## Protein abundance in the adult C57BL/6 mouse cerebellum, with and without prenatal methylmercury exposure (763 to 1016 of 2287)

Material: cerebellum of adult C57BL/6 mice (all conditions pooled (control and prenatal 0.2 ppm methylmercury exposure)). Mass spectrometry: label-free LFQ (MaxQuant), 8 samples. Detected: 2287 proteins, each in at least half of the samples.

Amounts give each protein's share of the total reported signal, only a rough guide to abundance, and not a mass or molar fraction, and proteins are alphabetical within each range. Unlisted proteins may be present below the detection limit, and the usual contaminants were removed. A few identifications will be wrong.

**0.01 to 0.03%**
- Abce1 (ATP-binding cassette sub-family E member 1)
- Abhd16a (Phosphatidylserine lipase ABHD16A)
- Ablim2 (Actin-binding LIM protein 2)
- Aco1 (Cytoplasmic aconitate hydratase)
- Acsl1 (Long-chain-fatty-acid--CoA ligase 1)
- Adsl (Adenylosuccinate lyase)
- Afg3l2 (Mitochondrial inner membrane m-AAA protease component AFG3L2)
- Aldh3a2 (Aldehyde dehydrogenase family 3 member A2)
- Aldh9a1 (4-trimethylaminobutyraldehyde dehydrogenase)
- Anxa7 (Annexin A7)
- Ap1m1 (AP-1 complex subunit mu-1)
- Ap3b2 (AP-3 complex subunit beta-2)
- Ap3d1 (AP-3 complex subunit delta-1)
- Apex1 (DNA repair nuclease/redox regulator APEX1)
- Api5 (Apoptosis inhibitor 5)
- Arhgap26 (Rho GTPase-activating protein 26)
- Arhgef33 (Rho guanine nucleotide exchange factor 33)
- Arrb1 (Beta-arrestin-1)
- Atg3 (Ubiquitin-like-conjugating enzyme ATG3)
- Atp6v1g1 (V-type proton ATPase subunit G 1)
- Atp8a1 (Phospholipid-transporting ATPase IA)
- Blvra (Biliverdin reductase A)
- Brsk1 (Serine/threonine-protein kinase BRSK1)
- Cacna2d2 (Voltage-dependent calcium channel subunit alpha-2/delta-2)
- Cacng2 (Voltage-dependent calcium channel gamma-2 subunit)
- Cacybp (Calcyclin-binding protein)
- Cadm1 (Cell adhesion molecule 1)
- Cadps2 (Calcium-dependent secretion activator 2)
- Calu (Calumenin)
- Camk2a (Calcium/calmodulin-dependent protein kinase type II subunit alpha)
- Camk2g (Calcium/calmodulin-dependent protein kinase type II subunit gamma)
- Capn2 (Calpain-2 catalytic subunit)
- Cat (Catalase)
- Cbln1/Cbln2 (Cerebellin-1)
- Cbln3 (Cerebellin-3)
- Cd82 (CD82 antigen)
- Cdh2 (Cadherin-2)
- Cdkn1b (Cyclin-dependent kinase inhibitor 1B)
- Cds2 (Phosphatidate cytidylyltransferase 2)
- Cdv3 (Protein CDV3)
- Cep170 (Centrosomal protein of 170 kDa)
- Cep76 (Centrosomal protein of 76 kDa)
- Chl1 (Neural cell adhesion molecule L1-like protein)
- Chmp4b (Charged multivesicular body protein 4b)
- Clic1 (Chloride intracellular channel protein 1)
- Cntnap2 (Contactin-associated protein-like 2)
- Copb2 (Coatomer subunit beta')
- Cops2 (COP9 signalosome complex subunit 2)
- Cpne9 (Copine-9)
- Crip2 (Cysteine-rich protein 2)
- Csnk2b (Casein kinase II subunit beta)
- Cyfip1 (Cytoplasmic FMR1-interacting protein 1)
- Dag1 (Dystroglycan 1)
- Dcps (m7GpppX diphosphatase)
- Ddx1 (ATP-dependent RNA helicase DDX1)
- Ddx39b (Spliceosome RNA helicase Ddx39b)
- Dip2a (Disco-interacting protein 2 homolog A)
- Diras2 (GTP-binding protein Di-Ras2)
- Dlg4 (Disks large homolog 4)
- Dmxl2 (DmX-like protein 2)
- Dnpep (Aspartyl aminopeptidase)
- Dpp3 (Dipeptidyl peptidase 3)
- Dtd1 (D-aminoacyl-tRNA deacylase 1)
- Dusp3 (Dual specificity protein phosphatase 3)
- Eif1 (Eukaryotic translation initiation factor 1)
- Eif2s1 (Eukaryotic translation initiation factor 2 subunit 1)
- Eif2s2 (Eukaryotic translation initiation factor 2 subunit 2)
- Elavl3 (ELAV-like protein 3)
- Elavl4 (ELAV-like protein 4)
- Eloc (Elongin-C)
- Epn1 (Epsin-1)
- Epn2 (Epsin-2)
- Eprs1 (Bifunctional glutamate/proline--tRNA ligase)
- Eps15l1 (Epidermal growth factor receptor substrate 15-like 1)
- Erc1 (ELKS/Rab6-interacting/CAST family member 1)
- Fahd2a (Oxaloacetate tautomerase Fahd2a, mitochondrial)
- Fam107b (Protein FAM107B)
- Fam162a (Protein FAM162A)
- Fam98b (Protein FAM98B)
- Fhl1 (Four and a half LIM domains protein 1)
- Flna (Filamin-A)
- Fn3krp (Ketosamine-3-kinase)
- Fnbp1 (Formin-binding protein 1)
- Fscn1 (Fascin)
- Fubp1 (Far upstream element-binding protein 1)
- G3bp2 (Ras GTPase-activating protein-binding protein 2)
- Gabarapl2 (Gamma-aminobutyric acid receptor-associated protein-like 2)
- Gad1 (Glutamate decarboxylase 1)
- Ganab (Neutral alpha-glucosidase AB)
- Gdap1 (Ganglioside-induced differentiation-associated protein 1)
- Gdap1l1 (Ganglioside-induced differentiation-associated protein 1-like 1)
- Gdpd1 (Lysophospholipase D GDPD1)
- Get3 (ATPase GET3)
- Glrx3 (Glutaredoxin-3)
- Gna11 (Guanine nucleotide-binding protein subunit alpha-11)
- Gnas (Guanine nucleotide-binding protein G(s) subunit alpha isoforms short)
- Gnb4 (Guanine nucleotide-binding protein subunit beta-4)
- Gpx1 (Glutathione peroxidase 1)
- Gria1 (Glutamate receptor 1)
- Gria4 (Glutamate receptor 4)
- Grm1 (Metabotropic glutamate receptor 1)
- Gsk3b (Glycogen synthase kinase-3 beta)
- Gsn (Gelsolin)
- Hapln4 (Hyaluronan and proteoglycan link protein 4)
- Hgs (Hepatocyte growth factor-regulated tyrosine kinase substrate)
- Hint2 (Adenosine 5'-monophosphoramidase HINT2)
- Hmox2 (Heme oxygenase 2)
- Hnrnpf (Heterogeneous nuclear ribonucleoprotein F)
- Hnrnph2 (Heterogeneous nuclear ribonucleoprotein H2)
- Hnrnpll (Heterogeneous nuclear ribonucleoprotein L-like)
- Hspa1a (Heat shock 70 kDa protein 1A)
- Hspa2 (Heat shock-related 70 kDa protein 2)
- Hyou1 (Hypoxia up-regulated protein 1)
- Inpp5a (Inositol polyphosphate-5-phosphatase A)
- Iqsec1 (IQ motif and SEC7 domain-containing protein 1)
- Kcnab2 (Voltage-gated potassium channel subunit beta-2)
- Kcnip4 (Kv channel-interacting protein 4)
- Kgd4 (Alpha-ketoglutarate dehydrogenase component 4)
- Klc1 (Kinesin light chain 1)
- Klc2 (Kinesin light chain 2)
- L1cam (Neural cell adhesion molecule L1)
- Lamp1 (Lysosome-associated membrane glycoprotein 1)
- Lancl1 (Glutathione S-transferase LANCL1)
- Lgi1 (Leucine-rich glioma-inactivated protein 1)
- Lmnb1 (Lamin-B1)
- Lrp1 (Prolow-density lipoprotein receptor-related protein 1)
- Lrrc59 (Leucine-rich repeat-containing protein 59)
- Lta4h (Leukotriene A-4 hydrolase)
- Lyst (Lysosomal-trafficking regulator)
- M6pr (Cation-dependent mannose-6-phosphate receptor)
- Maob (Amine oxidase [flavin-containing] B)
- Mapk3 (Mitogen-activated protein kinase 3)
- Mpp3 (MAGUK p55 subfamily member 3)
- Mtch1 (Mitochondrial carrier homolog 1)
- Mtcl3 (Microtubule cross-linking factor 3)
- Nae1 (NEDD8-activating enzyme E1 regulatory subunit)
- Naxd (ATP-dependent (S)-NAD(P)H-hydrate dehydratase)
- Ncam2 (Neural cell adhesion molecule 2)
- Nlgn2/Nlgn1 (Neuroligin-2)
- Nptx1 (Neuronal pentraxin-1)
- Nrxn3 (Neurexin-3)
- Ntrk2 (BDNF/NT-3 growth factors receptor)
- Nudc (Nuclear migration protein nudC)
- Nutf2 (Nuclear transport factor 2)
- Ola1 (Obg-like ATPase 1)
- Pabpn1 (Polyadenylate-binding protein 2)
- Padi2 (Protein-arginine deiminase type-2)
- Pafah1b1 (Platelet-activating factor acetylhydrolase IB subunit beta)
- Paics (Bifunctional phosphoribosylaminoimidazole carboxylase/phosphoribosylaminoimidazole succinocarboxamide synthetase)
- Pclo (Protein piccolo)
- Pcnp (PEST proteolytic signal-containing nuclear protein)
- Pdcd5 (Programmed cell death protein 5)
- Pdcd6ip (Programmed cell death 6-interacting protein)
- Pea15 (Astrocytic phosphoprotein PEA-15)
- Pfas (Phosphoribosylformylglycinamidine synthase)
- Pgp (Glycerol-3-phosphate phosphatase)
- Pgrmc2 (Membrane-associated progesterone receptor component 2)
- Pin1 (Peptidyl-prolyl cis-trans isomerase NIMA-interacting 1)
- Pip5k1c (Phosphatidylinositol 4-phosphate 5-kinase type-1 gamma)
- Pitpnm1 (Membrane-associated phosphatidylinositol transfer protein 1)
- Pkp4 (Plakophilin-4)
- Pls3 (Plastin-3)
- Pnpo (Pyridoxine-5'-phosphate oxidase)
- Ppme1 (Protein phosphatase methylesterase 1)
- Ppp1r9b (Neurabin-2)
- Ppp2cb (Serine/threonine-protein phosphatase 2A catalytic subunit beta isoform)
- Ppp2r2a (Serine/threonine-protein phosphatase 2A 55 kDa regulatory subunit B alpha isoform)
- Ppp3cb (Serine/threonine-protein phosphatase 2B catalytic subunit beta isoform)
- Ppp3r1 (Calcineurin subunit B type 1)
- Prkce (Protein kinase C epsilon type)
- Psma2 (Proteasome subunit alpha type-2)
- Psma6 (Proteasome subunit alpha type-6)
- Psma7/Psma8 (Proteasome subunit alpha type-7)
- Psmb2 (Proteasome subunit beta type-2)
- Psmb7 (Proteasome subunit beta type-7)
- Psmc5 (26S proteasome regulatory subunit 8)
- Psmd11 (26S proteasome non-ATPase regulatory subunit 11)
- Ptbp2 (Polypyrimidine tract-binding protein 2)
- Rab21 (Ras-related protein Rab-21)
- Rab6a (Ras-related protein Rab-6A)
- Rab8b (Ras-related protein Rab-8B)
- Rad23b (UV excision repair protein RAD23 homolog B)
- Raly (RNA-binding protein Raly)
- Rap1gds1 (Rap1 GTPase-GDP dissociation stimulator 1)
- Rbm14 (RNA-binding protein 14)
- Rcn2 (Reticulocalbin-2)
- Rdx (Radixin)
- Rgs7 (Regulator of G-protein signaling 7)
- Rmdn3 (Regulator of microtubule dynamics protein 3)
- Rnh1 (Ribonuclease inhibitor)
- Rpl10a (Large ribosomal subunit protein uL1)
- Rpl17 (Large ribosomal subunit protein uL22)
- Rpl34 (Large ribosomal subunit protein eL34)
- Rpl37a (Large ribosomal subunit protein eL43)
- Rpn1 (Dolichyl-diphosphooligosaccharide--protein glycosyltransferase subunit 1)
- Rps11 (Small ribosomal subunit protein uS17)
- Rps13 (Small ribosomal subunit protein uS15)
- Rps26 (Small ribosomal subunit protein eS26)
- Rps7 (Small ribosomal subunit protein eS7)
- Rufy3 (Protein RUFY3)
- Samm50 (Sorting and assembly machinery component 50 homolog)
- Scai (Protein SCAI)
- Scamp1 (Secretory carrier-associated membrane protein 1)
- Scn2a (Sodium channel protein type 2 subunit alpha)
- Scp2 (Sterol carrier protein 2)
- Sec22b (Vesicle-trafficking protein SEC22b)
- Selenbp2/Selenbp1 (Selenium-binding protein 2)
- Set (Protein SET)
- Setd7 (Histone-lysine N-methyltransferase SETD7)
- Sgta (Small glutamine-rich tetratricopeptide repeat-containing protein alpha)
- Sh3bgrl (Adapter Sh3bgrl)
- Sh3bgrl3 (SH3 domain-binding glutamic acid-rich-like protein 3)
- Sh3glb2 (Endophilin-B2)
- Shank1 (SH3 and multiple ankyrin repeat domains protein 1)
- Shank2 (SH3 and multiple ankyrin repeat domains protein 2)
- Slc17a6 (Vesicular glutamate transporter 2)
- Slc44a1 (Choline transporter-like protein 1)
- Slc4a10 (Sodium-driven chloride bicarbonate exchanger)
- Slc6a17 (Sodium-dependent neutral amino acid transporter SLC6A17)
- Smap (Small acidic protein)
- Smarca5 (SWI/SNF-related matrix-associated actin-dependent regulator of chromatin subfamily A member 5)
- Snrpd2 (Small nuclear ribonucleoprotein Sm D2)
- Snx12 (Sorting nexin-12)
- Snx27 (Sorting nexin-27)
- Snx3 (Sorting nexin-3)
- Sorbs1 (Sorbin and SH3 domain-containing protein 1)
- Sparcl1 (SPARC-like protein 1)
- Spr (Sepiapterin reductase)
- Srcin1 (SRC kinase signaling inhibitor 1)
- Srgap2 (SLIT-ROBO Rho GTPase-activating protein 2)
- Sri (Sorcin)
- Strap (Serine-threonine kinase receptor-associated protein)
- Sub1 (Activated RNA polymerase II transcriptional coactivator p15)
- Sugt1 (Protein SGT1 homolog)
- Tamalin (General receptor for phosphoinositides 1-associated scaffold protein)
- Tbcb (Tubulin-folding cofactor B)
- Tmem30a (Cell cycle control protein 50A)
- Tmem65 (Transmembrane protein 65)
- Tmod2 (Tropomodulin-2)
- Tnc (Tenascin)
- Tom1l2 (TOM1-like protein 2)
- Tpm1 (Tropomyosin alpha-1 chain)
- Tpm4 (Tropomyosin alpha-4 chain)
- Trim2 (Tripartite motif-containing protein 2)
- Trim28 (Transcription intermediary factor 1-beta)
- Ttyh1 (Protein tweety homolog 1)
- U2af1/U2af1l4 (Splicing factor U2AF 35 kDa subunit)
- U2surp (U2 snRNP-associated SURP motif-containing protein)
- Ube2v2 (Ubiquitin-conjugating enzyme E2 variant 2)
- Uchl3 (Ubiquitin carboxyl-terminal hydrolase isozyme L3)
- Ufm1 (Ubiquitin-fold modifier 1)
- Ugp2 (UTP--glucose-1-phosphate uridylyltransferase)
- Uqcr10 (Cytochrome b-c1 complex subunit 9)
- Xpnpep1 (Xaa-Pro aminopeptidase 1)